**Homo sapiens Aminopeptidase N (ANPEP) [P15144] (entries 1 to 282 of 846)**

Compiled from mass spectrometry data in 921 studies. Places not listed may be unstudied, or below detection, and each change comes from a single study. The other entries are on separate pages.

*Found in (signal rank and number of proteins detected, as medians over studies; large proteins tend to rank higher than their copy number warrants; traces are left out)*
  Tig120 fibroblasts — no. 15 of 3500 (1 study)
  renal proximal tubular epithelial cells — no. 25 of 7500 (1 study)
  renal proximal tubular epithelial cells (Homo sapiens with BK polyomavirus) — no. 27 of 7500 (1 study)
  hepatocyte-like cells — no. 18 of 3300 (1 study)
  TEX cells — no. 26 of 6800 (1 study)
  DKFZ-BT40 cells — no. 25 of 5600 (1 study)
  HFF-1 cells (Homo sapiens with Human betaherpesvirus 5) — no. 24 of 5100 (1 study)
  pericytes (Homo sapiens with Severe acute respiratory syndrome coronavirus 2) — no. 29 of 6500 (1 study)
  pericytes (Homo sapiens with Human immunodeficiency virus 1 with Severe acute respiratory syndrome coronavirus 2) — no. 31 of 6500 (1 study)
  myospheres — no. 24 of 2500 (1 study)
  proximal tubular epithelial cells — no. 39 of 6400 (1 study)
  HCA2 fibroblasts — no. 22 of 2000 (1 study)
  lung microvascular endothelial cells — no. 34 of 4600 (1 study)
  3D bone model — no. 30 of 3300 (1 study)
  HBLAK cells — no. 29 of 2400 (1 study)
  kidney tubulointerstitium — no. 49 of 6800 (1 study)
  HFF cells infected with parasites (Toxoplasma gondii with Homo sapiens) — no. 38 of 4000 (1 study)
  kidney cortex — no. 42 of 4600 (2 studies, 25 to 59)
  fibroblasts (Homo sapiens with Human betaherpesvirus 5) — no. 55 of 6900 (1 study)
  pericytes — no. 54 of 6500 (1 study)
  bone marrow mesenchymal stem cells — no. 55 of 5500 (2 studies, 18 to 92)
  internal thoracic artery endothelial cells — no. 41 of 3000 (1 study)
  foreskin fibroblasts — no. 43 of 3000 (3 studies, 14 to 120)
  skin fibroblasts — no. 50 of 3900 (10 studies, middle half 36 to 90)
  BT-549 cells — no. 62 of 5900 (4 studies, 29 to 190)
  SGBS preadipocytes — no. 42 of 2600 (1 study)
  kidney tubular epithelial cells — no. 79 of 9200 (1 study)
  CuFi-5 cells — no. 50 of 3700 (1 study)
  municipal wastewater influent (microbial community with Homo sapiens) — no. 81 of 9000 (1 study)
  PEO1 cells — no. 70 of 6300 (1 study)
  osteoblasts — no. 75 of 7100 (1 study)
  SK-HEP-1 cells — no. 54 of 3600 (1 study)
  terminal ileum — no. 35 of 1500 (1 study)
  kidney — no. 48 of 2700 (10 studies, middle half 42 to 66)
  adipose-derived mesenchymal stromal cells — no. 7 of 57 (1 study)
  feces — no. 23 of 610 (1 study)
  HSMM-C3 cells — no. 61 of 4100 (1 study)
  THP-1 macrophages (Homo sapiens with Vaccinia virus) — no. 82 of 7200 (1 study)
  ileum — no. 58 of 3500 (1 study)
  brown adipocytes — no. 54 of 3100 (1 study)
  synovial fibroblasts — no. 46 of 2200 (3 studies, 32 to 76)
  BJ-5ta cells — no. 80 of 6400 (1 study)
  dermal fibroblasts — no. 74 of 5300 (10 studies, middle half 42 to 110)
  skeletal muscle myotubes — no. 60 of 3400 (2 studies, 33 to 87)
  adipocytes — no. 57 of 3000 (1 study)
  brain microvascular endothelial cells — no. 73 of 4900 (5 studies, 57 to 200)
  tubulointerstitium — no. 38 of 1300 (1 study)
  gingival fibroblasts (Homo sapiens with Human alphaherpesvirus 1) — no. 77 of 5200 (1 study)
  placenta barrier model — no. 90 of 7000 (1 study)
  DKFZ-BT66 cells — no. 83 of 5700 (1 study)
  ME-1 cells — no. 88 of 5800 (1 study)
  fibroblasts (Homo sapiens with Murine respirovirus) — no. 100 of 7300 (1 study)
  bile — no. 55 of 2000 (2 studies, 30 to 80)
  mesangial cells — no. 100 of 6800 (1 study)
  HFF-1 cells (Homo sapiens with Monkeypox virus) — no. 71 of 3000 (1 study)
  HFFF2 cells — no. 110 of 6700 (1 study)
  WI-38 cells — no. 67 of 2500 (1 study)
  1BR3-hTERT cells — no. 120 of 7400 (1 study)
  intestinal organoid monolayers (Homo sapiens with microbial community) — no. 110 of 6300 (1 study)
  bone marrow mesenchymal stromal cells — no. 96 of 4800 (2 studies, 52 to 140)
  bone marrow stromal stem cells — no. 84 of 3700 (1 study)
  2102Ep cells — no. 79 of 3200 (1 study)
  HFF-1 cells — no. 98 of 4700 (4 studies, 39 to 320)
  semen — no. 51 of 1300 (2 studies, 31 to 71)
  BJ fibroblasts — no. 72 of 2500 (1 study)
  jejunal mucosa — no. 120 of 6400 (1 study)
  fibroblasts — no. 110 of 5700 (6 studies, 51 to 560)
  luminal progenitor cells — no. 120 of 5800 (1 study)
  testicular peritubular cells — no. 78 of 2600 (2 studies, 63 to 93)
  meibomian gland carcinoma cells — no. 97 of 3800 (1 study)
  ileal surface epithelium — no. 55 of 1100 (1 study)
  HFFF-TERT fibroblasts (Homo sapiens with Human betaherpesvirus 5) — no. 140 of 7000 (2 studies, 140 to 150)
  liver sinusoidal endothelial cells — no. 140 of 6800 (1 study)
  kidney endothelial cells — no. 160 of 8500 (1 study)
  Hs 578T cells — no. 140 of 5800 (1 study)
  bone marrow stromal cells — no. 98 of 2800 (2 studies, 63 to 130)
  seminal plasma — no. 40 of 460 (2 studies, 11 to 68)
  valve interstitial cells — no. 160 of 7600 (1 study)
  lung endothelial cells — no. 180 of 8500 (1 study)
  kidney tubules — no. 140 of 5000 (1 study)
  HFFF-TERT fibroblasts (Homo sapiens with human cytomegalovirus) — no. 150 of 5800 (1 study)
  cardiac endothelial cells — no. 180 of 8400 (1 study)
  THP-1 cells (Homo sapiens with Mycobacterium marinum) — no. 120 of 3100 (1 study)
  macrophages — no. 130 of 3600 (2 studies, 86 to 170)
  skin-derived mast cells — no. 140 of 4100 (1 study)
  intracellular in epithelial cells (Pseudomonas aeruginosa with Homo sapiens) — no. 140 of 4200 (1 study)
  tumor-associated macrophages — no. 150 of 4700 (2 studies, 120 to 180)
  MelJuso cells — no. 130 of 3400 (1 study)
  GP2d cells — no. 180 of 6200 (1 study)
  brain endothelial cells — no. 220 of 8500 (1 study)
  HFE145 cells — no. 120 of 2400 (1 study)
  amniotic fluid cells — no. 100 of 1800 (3 studies, 57 to 660)
  HFFF2 cells (Homo sapiens with Human betaherpesvirus 5) — no. 200 of 6800 (1 study)
  adipose-derived stem cells — no. 140 of 3100 (1 study)
  intestine — no. 120 of 2400 (2 studies, 47 to 200)
  hCMEC/D3 cells — no. 190 of 5500 (2 studies, 140 to 230)
  urine — no. 69 of 700 (16 studies, middle half 63 to 150)
  cultured breast cell line — no. 220 of 6900 (1 study)
  SUM159PT cells — no. 200 of 5600 (6 studies, 83 to 910)
  synovial membrane — no. 230 of 7000 (1 study)
  mature monocyte-derived dendritic cells (Homo sapiens with human herpesvirus 1) — no. 170 of 3800 (1 study)
  HT-1080 cells — no. 200 of 5000 (5 studies, 130 to 230)
  endothelial colony forming cells — no. 260 of 8300 (1 study)
  MCF10A cells — no. 170 of 3400 (11 studies, middle half 120 to 240)
  HFFF-TERT fibroblasts (Homo sapiens with Vaccinia virus) — no. 240 of 6900 (2 studies, 130 to 350)
  monocyte-derived macrophages — no. 170 of 3400 (11 studies, middle half 120 to 670)
  HPNE cells — no. 200 of 4900 (1 study)
  olfactory neuroepithelial cells — no. 160 of 2900 (1 study)
  monocyte-derived mature dendritic cells — no. 180 of 3900 (1 study)
  stool — no. 57 of 370 (1 study)
  BT40 cells — no. 200 of 4600 (1 study)
  monocyte-derived mature dendritic cells (Homo sapiens with Human alphaherpesvirus 1) — no. 180 of 3900 (1 study)
  liver endothelial cells — no. 280 of 8400 (1 study)
  mature monocyte-derived dendritic cells — no. 190 of 3800 (1 study)
  NCH82 cells — no. 160 of 2600 (1 study)
  aortic smooth muscle cells — no. 230 of 5300 (1 study)
  arterial media — no. 81 of 670 (1 study)
  sperm — no. 160 of 2600 (9 studies, middle half 72 to 520)
  jejunal enterocytes — no. 250 of 6200 (1 study)
  HFFF-TERT fibroblasts — no. 270 of 6900 (2 studies, 190 to 340)
  aortic endothelial cells — no. 260 of 6100 (2 studies, 240 to 270)
  NUGC-4 cells — no. 160 of 2300 (1 study)
  monocytes (Homo sapiens with Zika virus) — no. 180 of 2800 (1 study)
  fibroblasts (Homo sapiens with human cytomegalovirus) — no. 270 of 6600 (1 study)
  EA.hy926 cells — no. 300 of 7900 (2 studies, 190 to 420)
  HepAD38 cells — no. 230 of 4400 (1 study)
  NB4 cells — no. 250 of 4900 (2 studies, 140 to 360)
  monocyte-derived dendritic cells — no. 160 of 2100 (1 study)
  monocyte-derived mature dendritic cells (Homo sapiens with Human alphaherpesvirus 2) — no. 240 of 3900 (1 study)
  K029A cells — no. 320 of 6300 (1 study)
  143B cells — no. 270 of 4500 (1 study)
  THP-1 macrophages — no. 230 of 3200 (11 studies, middle half 150 to 330)
  dermal lymphatic endothelial cells — no. 280 of 4600 (1 study)
  endometrial stromal cells — no. 150 of 1300 (1 study)
  neutrophils — no. 240 of 3100 (4 studies, 110 to 460)
  PLB-985 cells — no. 340 of 5900 (1 study)
  blood outgrowth endothelial cells — no. 400 of 8300 (1 study)
  sonicate fluid — no. 230 of 2700 (1 study)
  hepatic stellate cells — no. 360 of 6400 (1 study)
  mesenchymal stem cells — no. 330 of 4800 (4 studies, 37 to 540)
  hepatic progenitor cells — no. 280 of 3400 (1 study)
  liver spheroids — no. 290 of 3700 (2 studies, 250 to 340)
  feces (microbial community with Homo sapiens) — no. 110 of 540 (4 studies, 12 to 340)
  C3A cells — no. 290 of 3400 (1 study)
  tumor pericytes — no. 370 of 5600 (1 study)
  bone marrow mesenchymal progenitor cells — no. 290 of 3500 (1 study)
  articular chondrocytes — no. 140 of 730 (1 study)
  blood neutrophils — no. 300 of 3500 (10 studies, middle half 260 to 360)
  HUVEC — no. 390 of 6000 (7 studies, 25 to 740)
  uterine fluid — no. 250 of 2400 (1 study)
  mitral valve — no. 280 of 3000 (1 study)
  KG-1a cells — no. 400 of 6000 (1 study)
  astrocytes (Homo sapiens with Human immunodeficiency virus 1 with Severe acute respiratory syndrome coronavirus 2) — no. 400 of 5600 (1 study)
  3D intestinal model — no. 180 of 1100 (1 study)
  astrocytes (Homo sapiens with Severe acute respiratory syndrome coronavirus 2) — no. 410 of 5600 (1 study)
  dermal microvascular endothelial cells — no. 440 of 6500 (1 study)
  NCI-H838 cells — no. 310 of 3100 (1 study)
  cultured adipocytes — no. 430 of 6000 (1 study)
  skin dermal-epidermal junction — no. 170 of 920 (1 study)
  choroid plexus organoids — no. 460 of 6300 (1 study)
  breast lobules — no. 170 of 900 (1 study)
  Huh7 cells (Homo sapiens with SARS coronavirus) — no. 470 of 6500 (1 study)
  U937 cells — no. 420 of 4900 (5 studies, 190 to 4400)
  HL-60 cells — no. 410 of 4600 (6 studies, 130 to 2600)
  cardiac fibroblasts — no. 340 of 3200 (2 studies, 50 to 630)
  HCCLM3 cells — no. 470 of 5800 (1 study)
  endothelial cells — no. 330 of 2700 (2 studies, 93 to 560)
  ocular surface — no. 260 of 1600 (1 study)
  KBM-7 cells — no. 560 of 7500 (1 study)
  saliva (microbial community with Homo sapiens) — no. 240 of 1400 (1 study)
  dermis — no. 310 of 2300 (3 studies, 130 to 550)
  pancreatic cancer cells — no. 520 of 6300 (1 study)
  NCI-H1650 cells — no. 380 of 3300 (1 study)
  mature monocyte-derived dendritic cells (Homo sapiens with human herpesvirus 2) — no. 420 of 3800 (1 study)
  pleura — no. 500 of 5500 (1 study)
  cardiac microtissue — no. 390 of 3300 (1 study)
  small intestine epithelium — no. 210 of 890 (1 study)
  meningioma — no. 290 of 1600 (2 studies, 200 to 370)
  induced hepatocytes — no. 560 of 5900 (1 study)
  peripheral blood AML blasts — no. 540 of 5500 (1 study)
  blood plasma (Homo sapiens with Severe acute respiratory syndrome coronavirus 2) — no. 130 of 290 (1 study)
  glomerulus — no. 320 of 1800 (3 studies, 200 to 700)
  H1975 cells — no. 410 of 3000 (1 study)
  gingival epithelial cells — no. 250 of 1100 (1 study)
  Panc-1 cells — no. 570 of 5300 (9 studies, middle half 340 to 790)
  umbilical vein endothelial cells — no. 510 of 4100 (6 studies, 320 to 1000)
  RPTEC/TERT1 cells — no. 460 of 3300 (2 studies, 390 to 530)
  3D intestinal model (Homo sapiens with Entamoeba histolytica) — no. 280 of 1200 (1 study)
  pancreas — no. 410 of 2600 (7 studies, 120 to 900)
  monocytes — no. 440 of 2900 (4 studies, 110 to 640)
  bone marrow-derived mesenchymal stromal cells — no. 210 of 650 (1 study)
  nasal mucosa — no. 400 of 2400 (2 studies, 280 to 530)
  MUTZ-3 cells — no. 540 of 4200 (1 study)
  iPSC-derived cardioids — no. 570 of 4600 (1 study)
  wound fluid — no. 230 of 750 (1 study)
  A-498 cells — no. 620 of 5300 (2 studies, 360 to 880)
  bone marrow leukemic blasts — no. 390 of 2200 (1 study)
  sputum — no. 320 of 1400 (4 studies, 200 to 890)
  bile duct — no. 590 of 4600 (1 study)
  PNT1A cells — no. 630 of 5300 (1 study)
  amnion — no. 400 of 2100 (1 study)
  metastatic pancreatic ductal adenocarcinoma tumor — no. 730 of 7000 (1 study)
  ES-2 cells — no. 610 of 4800 (1 study)
  duodenum — no. 320 of 1300 (2 studies, 290 to 360)
  Mono-Mac-6 cells — no. 690 of 6000 (1 study)
  aortic valve — no. 550 of 3800 (1 study)
  HepG2 cells — no. 700 of 6200 (19 studies, middle half 420 to 1000)
  bronchoalveolar lavage fluid — no. 390 of 1800 (5 studies, 210 to 1000)
  carotid atherosclerotic plaque — no. 500 of 3000 (2 studies, 310 to 680)
  skin mast cells — no. 490 of 2900 (1 study)
  osteosarcoma cells — no. 760 of 7100 (1 study)
  ascending colon — no. 440 of 2300 (1 study)
  trophoblast stem cells — no. 660 of 5200 (2 studies, 420 to 910)
  Huh7 cells (Homo sapiens with MERS coronavirus) — no. 770 of 6900 (1 study)
  PL45 cells — no. 470 of 2500 (1 study)
  MEG-01 cells — no. 800 of 7300 (2 studies, 440 to 1200)
  A375 cells — no. 720 of 5900 (14 studies, middle half 230 to 1400)
  OKF6/TERT1 cells — no. 610 of 4100 (1 study)
  SET-2 cells — no. 740 of 5900 (1 study)
  HepaRG cells — no. 450 of 2200 (3 studies, 70 to 510)
  myoblasts (Homo sapiens with Zika virus) — no. 550 of 3300 (1 study)
  breast — no. 500 of 2600 (5 studies, 330 to 820)
  AsPC-1 cells — no. 610 of 4000 (3 studies, 440 to 770)
  prostate — no. 490 of 2500 (3 studies, 37 to 530)
  skin — no. 570 of 3400 (11 studies, middle half 300 to 980)
  gut microbiome (microbial community with Homo sapiens) — no. 280 of 790 (1 study)
  SF188 cells — no. 530 of 2800 (1 study)
  peripheral blood leukemia cells — no. 760 of 5600 (3 studies, 690 to 1200)
  glomeruli — no. 640 of 4000 (2 studies, 270 to 1000)
  coronary artery endothelial cells — no. 640 of 3900 (4 studies, 43 to 770)
  Huh7 cells — no. 870 of 7100 (10 studies, middle half 690 to 1100)
  liver — no. 710 of 4700 (21 studies, middle half 520 to 960)
  mural thrombus — no. 430 of 1700 (1 study)
  hepatocyte spheroids — no. 590 of 3200 (3 studies, 560 to 620)
  gastric cancer cell lines — no. 910 of 7500 (1 study)
  SK-OV-3 cells — no. 700 of 4400 (4 studies, 280 to 970)
  lymph node perfusate — no. 420 of 1500 (1 study)
  epidermis of skin equivalent — no. 660 of 3700 (1 study)
  placental villi (Homo sapiens with Zika virus) — no. 620 of 3200 (1 study)
  placental villi — no. 630 of 3200 (1 study)
  NUGC cells — no. 530 of 2200 (1 study)
  olfactory mucosa — no. 650 of 3300 (1 study)
  MDA-MB-468 cells — no. 920 of 6700 (3 studies, 480 to 2200)
  sweat — no. 340 of 920 (2 studies, 320 to 370)
  hepatocytes — no. 680 of 3500 (7 studies, 370 to 1000)
  ECRF24 cells — no. 660 of 3300 (1 study)
  melanoma — no. 900 of 6100 (2 studies, 500 to 1300)
  exocrine pancreas — no. 900 of 5800 (2 studies, 610 to 1200)
  vertebral bone marrow — no. 330 of 760 (1 study)
  Hs68 cells — no. 410 of 1200 (1 study)
  NCI-H1975 cells — no. 900 of 5500 (2 studies, 590 to 1200)
  UT-7 cells — no. 950 of 5900 (1 study)
  Caki-1 cells — no. 520 of 1700 (2 studies, 190 to 840)
  breast tumor — no. 800 of 4100 (5 studies, 510 to 1700)
  white blood cells — no. 570 of 2100 (2 studies, 360 to 780)
  PC-3 cells — no. 1000 of 6400 (9 studies, middle half 390 to 1300)
  tear fluid — no. 650 of 2700 (6 studies, 300 to 890)
  mammary gland — no. 390 of 950 (1 study)
  microglia — no. 1100 of 7200 (1 study)
  blood plasma — no. 290 of 520 (17 studies, middle half 270 to 320)
  saliva — no. 350 of 750 (4 studies, 160 to 460)
  OVCAR-8 cells — no. 1000 of 6300 (2 studies, 740 to 1300)
  cholangiocytes — no. 1100 of 7500 (1 study)
  surgical drain fluid — no. 530 of 1700 (1 study)
  skull bone marrow — no. 860 of 4300 (1 study)
  myotubes — no. 650 of 2500 (3 studies, 99 to 1100)
  iPSC-derived microglia — no. 1100 of 6500 (3 studies, 1000 to 1800)
  cerebral thrombus — no. 300 of 530 (1 study)
  low-density neutrophils — no. 750 of 3200 (1 study)
  skull — no. 860 of 4200 (2 studies, 810 to 910)
  colon goblet cells — no. 1100 of 6800 (1 study)
  A1847 cells — no. 890 of 4400 (1 study)
  cortex-derived Silk-Ovarioids — no. 320 of 580 (1 study)
  blood serum — no. 300 of 480 (7 studies, 180 to 410)
  intermediate monocytes — no. 880 of 4100 (1 study)
  MM6 cells — no. 1100 of 5900 (1 study)
  MDA-MB-436 cells — no. 560 of 1600 (1 study)
  soleus muscle — no. 1100 of 5800 (1 study)
  medulla-derived Silk-Ovarioids — no. 340 of 580 (1 study)
  KG-1 cells — no. 1100 of 6000 (1 study)
  SCC13 cells — no. 930 of 4400 (1 study)
  786-O cells — no. 570 of 1600 (1 study)